Mus musculus Igh-VJ558, Ig heavy chain V region 108A

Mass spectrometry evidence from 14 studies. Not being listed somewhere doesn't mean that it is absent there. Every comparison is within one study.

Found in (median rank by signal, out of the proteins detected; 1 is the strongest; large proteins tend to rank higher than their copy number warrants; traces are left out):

• efferent mesenteric lymph | no. 120 of 350 (1 study)
• afferent mesenteric lymph | no. 180 of 330 (1 study)
• ascites | no. 430 of 1500 (2 studies, 370 to 480)
• blood plasma | no. 300 of 610 (6 studies, 35 to 450)
• B cells | no. 5100 of 7500 (1 study)

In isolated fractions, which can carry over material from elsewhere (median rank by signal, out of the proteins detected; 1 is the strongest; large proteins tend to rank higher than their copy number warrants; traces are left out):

• feces, extracellular proteins (Mus musculus with microbial community) | no. 16 of 370 (1 study)

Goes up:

• TLR9 ligand added vs none, in wild-type B cells stimulated with anti-IgM and anti-CD40 — splenic CD23+ B cells from mice, purified and stimulated in vitro — 1.9-fold (n=4)

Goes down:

• Myc knockout vs control — splenic follicular B cells from mice, sorted and activated in culture with anti-IgM and IL-4 for 24 h — 8.8-fold (n=3)
• activated vs naive — primary B cells from mouse lymph nodes — quantified only in Naive (n=3)
• anti-CD40 + IL-4 (40 h) vs naive — B cells purified from lymph nodes of adult C57BL/6 mice — 3.9-fold (n=3)
• anti-IgM (40 h) vs naive — B cells purified from lymph nodes of adult C57BL/6 mice — 2.3-fold (n=3)
• anti-IgM + IL-4 (40 h) vs naive — B cells purified from lymph nodes of adult C57BL/6 mice — 7.5-fold (n=3)
• rapamycin vs control — blood plasma of UM-HET3 mice — 2.2-fold (n=26)

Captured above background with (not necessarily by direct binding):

• anti-TPR IP vs control rabbit serum IP — immunoprecipitates from wild-type E16.5 foetal testes of mice — 2.9-fold (n=3)

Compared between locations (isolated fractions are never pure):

• cTECs vs mTECs — Mus musculus — 2.6-fold lower (n=3)